CRISPRi repression of PP_0812 and PP_0815 in isoprenol-producing Pseudomonas putida KT2440

PP_0812 and PP_0815 encode subunits of cytochrome bo3, one of the terminal ubiquinol oxidases of the Pseudomonas putida respiratory chain. They were repressed together by CRISPR interference in a KT2440 strain engineered to produce isoprenol, and whole-cell proteomes were compared with those of the control strain.

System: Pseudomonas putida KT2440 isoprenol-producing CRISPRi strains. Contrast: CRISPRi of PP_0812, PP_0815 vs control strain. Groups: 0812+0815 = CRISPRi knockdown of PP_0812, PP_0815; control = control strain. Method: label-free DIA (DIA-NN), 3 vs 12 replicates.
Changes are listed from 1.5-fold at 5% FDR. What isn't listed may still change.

Of 1731 proteins compared, 75 were higher and 113 lower in “0812+0815” than in “control”.

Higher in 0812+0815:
- Sarcosine oxidase, putative (PP_3775) [Q88GE9] | 88×
- Conserved domain protein (PP_3784) [Q88GE0] | 78×
- Syringomycin biosynthesis enzyme 2 (PP_3783) [Q88GE1] | 42×
- Diaminopimelate epimerase (dapF-1) [Q88GD4] | 40×
- Pyrroline-5-carboxylate reductase (proC-1) [Q88GE6] | 23×
- Extracellular protein, putative (PP_0570) [Q88QC4] | 8.4×
- ATP-binding protein (PP_3988) [Q88FU4] | 4.8×
- 3-carboxy-cis,cis-muconate cycloisomerase (pcaB) [Q88N37] | 4.7×
- Surface adhesion protein, putative (PP_0168) [Q88RG2] | 4.6×
- Branched-chain amino acid ABC transporter, periplasmic amino acid-binding protein (PP_0619) [Q88Q76] | 4.5×
- 2-aminoethylphosphonate--pyruvate transaminase (phnW) [Q88KT0] | 4.5×
- Oxidoreductase, short chain dehydrogenase/reductase family (PP_2794) [Q88J55] | 4.4×
- Phosphoenolpyruvate carboxylase (ppc) [Q88MR4] | 4.1×
- SPFH domain/Band 7 family protein (PP_4834) [Q88DJ1] | 3.9×
- Acyl-CoA dehydrogenase family protein (PP_2793) [Q88J56] | 3.8×
- Helicase HerA central domain-containing protein (PP_4448) [Q88EL4] | 3.6×
- Rhs-related protein (PP_3108) [Q88I91] | 3.6×
- Beta-lactamase (ampC) [Q88IX3] | 3.4×
- Transcriptional regulator, LysR family (PP_1262) [Q88NF0] | 3.3×
- Exodeoxyribonuclease III (xthA) [Q88IV9] | 3.2×
- Aminoglycoside phosphotransferase (PP_2791) [Q88J58] | 3.2×
- Transcriptional activator, putative (PP_3186) [Q88I16] | 3.2×
- Aldose-ketose isomerase (PP_1014) [Q88P39] | 3.1×
- Protein OrfX2/OrfX3/P47 domain-containing protein (PP_2006) [Q88LC9] | 3.1×
- Glucose-1-phosphate thymidylyltransferase (rmlA) [Q88LZ3] | 3×
- Transcriptional regulator, Cro/CI family (PP_1549) [Q88MM2] | 2.9×
- ATP-dependent dethiobiotin synthetase BioD (bioD) [Q88QW8] | 2.8×
- CAIB/BAIF family protein (PP_1475) [Q88MU3] | 2.8×
- DUF6285 domain-containing protein (PP_2792) [Q88J57] | 2.8×
- Acetyl-CoA hydrolase/transferase family protein (PP_0154) [Q88RH5] | 2.8×
- DUF945 domain-containing protein (PP_1230) [Q88NH9] | 2.7×
- O-acetylhomoserine sulfhydrylase (metY) [Q88JW9] | 2.7×
- Glycosyl transferase, putative (PP_1786) [Q88LZ0] | 2.6×
- Polyamine ABC transporter, periplasmic polyamine-binding protein (PP_1486) [Q88MT2] | 2.6×
- S-adenosylmethionine synthase (metK) [Q88D60] | 2.6×
- Aldehyde dehydrogenase family protein (PP_0545) [Q88QE9] | 2.4×
- Dienelactone hydrolase family protein (PP_1184) [Q88NM3] | 2.4×
- Methyl-accepting chemotaxis transducer (PP_1488) [Q88MT0] | 2.4×
- Probable malate:quinone oxidoreductase 2 (mqo2) [Q88NF9] | 2.3×
- Sensor histidine kinase/response regulator (PP_3761) [Q88GG3] | 2.3×
- DUF1795 domain-containing protein (PP_3107) [Q88I92] | 2.2×
- Peptidyl-prolyl cis-trans isomerase (ppiA) [Q88EC5] | 2.2×
- Agglutination protein (tolC) [Q88EE6] | 2.1×
- Glutathione S-transferase family protein (PP_0183) [Q88RE7] | 2.1×
- Phosphate ABC transporter, periplasmic phosphate-binding protein (pstS) [Q88C54] | 2.1×
- Type 1 pili usher pathway chaperone CsuC (csuC) [Q88KC9] | 2.1×
- AsmA domain-containing protein (PP_0287) [Q88R47] | 2×
- Glucose-6-phosphate isomerase 2 (pgi2) [Q88DW7] | 2×
- DUF4399 domain-containing protein (PP_5156) [Q88CM4] | 2×
- Ancillary SecYEG translocon subunit (PP_0855) [Q88PJ5] | 1.9×
- Probable M18 family aminopeptidase 2 (apeB) [Q88M44] | 1.9×
- Isocitrate dehydrogenase (icd) [Q88FS2] | 1.9×
- Membrane fusion protein (PP_5206) [Q88CH5] | 1.8×
- Alcohol dehydrogenase, zinc-containing (PP_1816) [Q88LW1] | 1.8×
- Cytoplasmic axial filament protein (cafA) [Q88PB3] | 1.8×
- Succinic-semialdehyde dehydrogenase, putative (PP_2488) [Q88K05] | 1.8×
- Type VI secretion system effector, Hcp1 family (PP_3089) [Q88IB0] | 1.8×
- Arabinose 5-phosphate isomerase (PP_0957) [Q88P95] | 1.8×
- Aminopeptidase N (pepN) [Q88LB8] | 1.8×
- Pyrimidine/purine nucleoside phosphorylase (ppnP) [Q88F51] | 1.7×
- Cysteine ABC transporter, periplasmic cysteine-binding protein, putative (PP_0227) [Q88RA6] | 1.7×
- Uncharacterized protein (PP_3904) [Q88G22] | 1.7×
- Dienelactone hydrolase family protein (PP_4178) [Q88FC0] | 1.7×
- Delta-aminolevulinic acid dehydratase (hemB-1) [Q88IT6] | 1.6×
- Arginine deiminase (arcA) [Q88P52] | 1.6×
- Indole-3-glycerol phosphate synthase (trpC) [Q88QR6] | 1.6×
- ABC transporter, periplasmic binding protein, putative (PP_0112) [Q88RL7] | 1.6×
- Anthranilate synthase, component I (trpE) [Q88QS1] | 1.6×
- Polyphosphate kinase-2-related domain-containing protein (PP_1752) [Q88M23] | 1.6×
- Iron ABC transporter, periplasmic iron-binding protein, putative (PP_4881) [Q88DE5] | 1.6×
- N-acetyl-gamma-glutamyl-phosphate reductase 1 (argC1) [Q88QQ6] | 1.5×
- Periplasmic thiosulfate-binding protein (PP_4305) [Q88EZ5] | 1.5×
- Ornithine carbamoyltransferase, catabolic (arcB) [Q88P53] | 1.5×
- Peptidase M48 domain-containing protein (PP_0759) [Q88PT9] | 1.5×
- dTDP-glucose 4,6-dehydratase (rmlB) [Q88LZ1] | 1.5×

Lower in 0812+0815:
- LTXXQ domain protein (PP_4504) [Q88EG1] | 37×
- PqqA binding protein 1 (pqqD1) [Q88QV7] | 26×
- Quinoprotein alcohol dehydrogenase PedE (pedE) [Q88JH5] | 21×
- GfdT protein (PP_2663) [Q88JI6] | 19×
- Aldehyde dehydrogenase family protein (PP_2680) [Q88JG9] | 17×
- Lipoyl synthase (lipA) [Q88DM5] | 11×
- DNA-binding protein HU-alpha (hupA) [Q88C70] | 11×
- Lipopolysaccharide core heptose(I) kinase (waaP) [Q88QZ0] | 8.5×
- Flagellar biosynthetis protein FliS (fliS) [Q88ES8] | 7.2×
- ABC-type transport auxiliary lipoprotein component domain-containing protein (PP_4911) [Q88DB6] | 6.8×
- Epimerase KguE, putative (PP_3379) [Q88HH8] | 6.2×
- N-acetyl-gamma-glutamyl-phosphate reductase 2 (argC2) [P59308] | 5.7×
- Methylmalonate-semialdehyde dehydrogenase (mmsA-1) [Q88Q97] | 5.6×
- Chemotaxis protein CheV (chev-2) [Q88L09] | 4.8×
- Coenzyme PQQ synthesis protein B (pqqB) [Q88QV5] | 4.6×
- 2-ketogluconate kinase (kguK) [Q88HH9] | 4.5×
- D-amino acid dehydrogenase 2 (dadA2) [Q88CB1] | 4.3×
- 3-hydroxyacyl-CoA dehydrogenase FadB2x (fadB2x) [Q88KS5] | 4.1×
- Phospholipid/glycerol acyltransferase domain-containing protein (PP_0756) [Q88PU2] | 4.1×
- Pyrroloquinoline-quinone synthase (pqqC) [Q88QV6] | 4×
- Isocitrate lyase (aceA) [Q88FI0] | 4×
- ATP-dependent RNA helicase DeaD (deaD) [Q88LR1] | 3.8×
- Cytochrome c family protein (PP_5378) [Q88C05] | 3.6×
- Aminotransferase, class III (PP_5182) [Q88CJ8] | 3.6×
- Flagellar biosynthetic protein FlhF (flhF) [Q88EV9] | 3.5×
- Ribonucleoside-diphosphate reductase subunit beta (nrdB) [Q88NN0] | 3.4×
- Sugar ABC transporter, permease protein (PP_1017) [Q88P36] | 3.4×
- 3-hydroxyisobutyrate dehydrogenase (mmsB) [Q88E02] | 3.2×
- Porin B (oprB-1) [Q88P34] | 3.1×
- Histidine kinase (phoQ) [Q88NM0] | 3×
- HTH-type transcriptional regulator PtxS (ptxS) [Q88HH7] | 3×
- Bacterioferritin, putative (PP_4856) [Q88DG9] | 2.9×
- Cytochrome o ubiquinol oxidase, subunit II (cyoA) [Q88PN7] | 2.9×
- Glycine dehydrogenase (decarboxylating) 1 (gcvP1) [Q88P65] | 2.9×
- Sugar ABC transporter, permease protein (PP_1016) [Q88P37] | 2.7×
- Hydrolase, isochorismatase family (PP_2233) [Q88KQ7] | 2.7×
- DNA-binding response regulator (PP_2907) [Q88IU2] | 2.7×
- Protein nucleotidyltransferase YdiU (ydiU) [Q88CW2] | 2.7×
- DUF904 domain-containing protein (PP_0318) [Q88R16] | 2.7×
- Small ribosomal subunit protein bS18 (rpsR) [Q88DE9] | 2.6×
- Methyl-accepting chemotaxis transducer (PP_0584) [Q88QB0] | 2.6×
- Phosphotransferase system, fructose-specific IIBC component (fruA) [Q88PQ3] | 2.4×
- tRNA-cytidine(32) 2-sulfurtransferase (ttcA) [Q88MD2] | 2.3×
- Cell division protein FtsZ (ftsZ) [Q59692] | 2.3×
- Methylmalonate semialdehyde dehydrogenase (mmsA-2) [Q88E01] | 2.3×
- Cytochrome c-type biogenesis protein CcmE (ccmE) [Q88EX9] | 2.3×
- Large ribosomal subunit protein uL22 (rplV) [Q88QN0] | 2.2×
- Uncharacterized protein (PP_4738) [Q88DT1] | 2.2×
- ATP-dependent Clp protease, ATP-binding subunit ClpA (clpA) [Q88FS5] | 2.2×
- Pyridoxal-phosphate dependent enzyme family protein (PP_1113) [Q88NU1] | 2.1×
- Acetyl-coenzyme A synthetase 1 (acsA1) [Q88EH6] | 2.1×
- Citrate synthase (PP_2335) [Q88KF5] | 2.1×
- Small ribosomal subunit protein bS20 (rpsT) [Q88Q95] | 2.1×
- 2-ketogluconate 6-phosphate reductase (kguD) [Q88HI1] | 2.1×
- DUF1654 domain-containing protein (PP_3901) [Q88G25] | 2×
- Sugar ABC transporter, ATP-binding subunit (PP_1018) [Q88P35] | 2×
- ABC transporter, ATP-binding protein (PP_2936) [Q88IR3] | 2×
- Ribosome hibernation promoting factor (hpf) [P0A147] | 2×
- Glutamate dehydrogenase (gdhA) [Q88Q23] | 2×
- Small ribosomal subunit protein uS14 (rpsN) [Q88QM2] | 2×
- Large ribosomal subunit protein bL34 (rpmH) [P0A161] | 2×
- Polyphosphate kinase (ppk) [Q88CG4] | 1.9×
- Glycerol kinase (glpK) [Q88NX8] | 1.9×
- Small ribosomal subunit protein uS9 (rpsI) [Q88N96] | 1.9×
- Glyceraldehyde-3-phosphate dehydrogenase (gap-1) [Q88P44] | 1.9×
- Ribosome-binding factor A (rbfA) [Q88DV8] | 1.9×
- DUF2076 domain-containing protein (PP_4770) [Q88DQ3] | 1.9×
- Ribose ABC transporter, periplasmic ribose-binding protein (rbsB) [Q88K38] | 1.9×
- ProQ/FinO domain-containing protein (PP_2182) [Q88KV7] | 1.9×
- PhoH family protein (PP_4787) [Q88DN7] | 1.9×
- Large ribosomal subunit protein bL9 (rplI) [Q88DF1] | 1.9×
- Aconitate isomerase (PP_2337) [Q88KF3] | 1.9×
- Aconitate hydratase, putative (PP_2336) [Q88KF4] | 1.9×
- Protein RecA (recA) [Q88ME4] | 1.8×
- GTPase Obg (obg) [Q88Q08] | 1.8×
- Outer membrane protein H1 (oprH) [Q88NM2] | 1.8×
- Large ribosomal subunit protein uL18 (rplR) [Q88QL9] | 1.8×
- Large ribosomal subunit protein uL6 (rplF) [Q88QM0] | 1.8×
- Large ribosomal subunit protein uL1 (rplA) [Q88QP4] | 1.8×
- Probable malate:quinone oxidoreductase 1 (mqo1) [Q88PU7] | 1.7×
- Small ribosomal subunit protein uS5 (rpsE) [Q88QL8] | 1.7×
- Regulator of flagellation (PP_0837) [Q88PL3] | 1.7×
- ATP-dependent RNA helicase RhlE (rhlE) [Q88D48] | 1.7×
- Azurin (PP_4870) [Q88DF5] | 1.7×
- Porin D (oprD) [Q88NK1] | 1.7×
- Large ribosomal subunit protein uL16 (rplP) [Q88QM8] | 1.7×
- Nucleoside-specific outer membrane channel protein Tsx (PP_4293) [Q88F07] | 1.7×
- UPF0337 protein PP_2059 (PP_2059) [Q88L76] | 1.7×
- Large ribosomal subunit protein bL19 (rplS) [Q88MV3] | 1.7×
- Small ribosomal subunit protein bS16 (rpsP) [Q88MV6] | 1.7×
- Phosphomethylpyrimidine synthase (thiC) [Q88DA5] | 1.7×
- DNA helicase (uvrD) [Q88C31] | 1.7×
- Carbonic anhydrase (cynT) [Q88RM9] | 1.7×
- Saccharopine dehydrogenase (PP_2928) [Q88IS1] | 1.6×
- 23S rRNA (guanosine-2'-O-)-methyltransferase RlmB (rlmB) [Q88DE7] | 1.6×
- Large ribosomal subunit protein uL24 (rplX) [Q88QM4] | 1.6×
- Large ribosomal subunit protein bL35 (rpmI) [Q88K25] | 1.6×
- Small ribosomal subunit protein uS4 (rpsD) [Q88QL2] | 1.6×
- Large ribosomal subunit protein uL4 (rplD) [Q88QN4] | 1.6×
- Large ribosomal subunit protein bL28 (rpmB) [Q88C99] | 1.6×
- Exodeoxyribonuclease I (sbcB) [Q88N51] | 1.6×
- Succinate dehydrogenase, hydrophobic membrane anchor protein (sdhD) [Q88FA6] | 1.6×
- Large ribosomal subunit protein uL2 (rplB) [Q88QN2] | 1.5×
- Small ribosomal subunit protein uS8 (rpsH) [Q88QM1] | 1.5×
- Small ribosomal subunit protein uS10 (rpsJ) [Q88QN6] | 1.5×
- Small ribosomal subunit protein uS15 (rpsO) [Q88DV9] | 1.5×
- Large ribosomal subunit protein uL15 (rplO) [Q88QL6] | 1.5×
- Large ribosomal subunit protein bL32 (rpmF) [Q88LL9] | 1.5×
- Large ribosomal subunit protein uL30 (rpmD) [Q88QL7] | 1.5×
- Small ribosomal subunit protein uS2 (rpsB) [Q88MI0] | 1.5×
- Signal peptidase I (lepB) [Q88MY6] | 1.5×
- Lon protease (lon-2) [Q88KI8] | 1.5×
- 33 kDa chaperonin (hslO) [Q88R81] | 1.5×

Proteins encoded by PP_3775, PP_3783 and PP_3784, the diaminopimelate epimerase DapF-1 and the pyrroline-5-carboxylate reductase ProC-1 rise most sharply. On the other side, the quinoprotein alcohol dehydrogenase PedE and the PQQ cofactor synthesis proteins PqqB, PqqC and PqqD1 fall, as does isocitrate lyase. CRISPRi is polar within an operon, so other cyo genes are likely repressed too.